## Chaetomium thermophilum U2 small nuclear ribonucleoprotein B'-like protein (CTHT_0054050)

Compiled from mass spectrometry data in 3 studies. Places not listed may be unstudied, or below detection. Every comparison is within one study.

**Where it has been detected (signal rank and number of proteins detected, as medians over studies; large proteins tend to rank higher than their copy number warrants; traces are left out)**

- mycelium	no. 2300 of 3700 (1 study)
- cultured cells	no. 2800 of 5000 (1 study)

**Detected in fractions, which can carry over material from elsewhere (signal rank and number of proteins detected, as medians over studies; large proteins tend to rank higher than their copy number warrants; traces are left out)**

- cultured cells, high-molecular-weight SEC fractions	no. 380 of 3000 (1 study)